Title: TCDM_07088, Replication protein A subunit in Trypanosoma cruzi

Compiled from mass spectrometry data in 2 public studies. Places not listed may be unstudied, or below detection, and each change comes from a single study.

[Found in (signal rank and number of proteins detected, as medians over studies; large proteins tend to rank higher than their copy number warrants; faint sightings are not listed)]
- cultured cells (Trypanosoma cruzi with Rattus norvegicus) — rank 310 of 3100 (1 study)
- cultured cells — rank 580 of 3400 (2 studies, 420 to 740)

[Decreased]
- metacyclic trypomastigotes vs epimastigotes [Trypanosoma cruzi Sylvio X10 metacyclic trypomastigotes purified from culture vs Trypanosoma cruzi Sylvio X10 epimastigotes from axenic culture]: 1.7× (n=4)
- cell-derived trypomastigotes vs epimastigotes [Trypanosoma cruzi Sylvio X10 cell culture-derived trypomastigotes from infected H9-C2 cardiomyocyte cultures vs Trypanosoma cruzi Sylvio X10 epimastigotes from axenic culture]: 1.4× (n=4)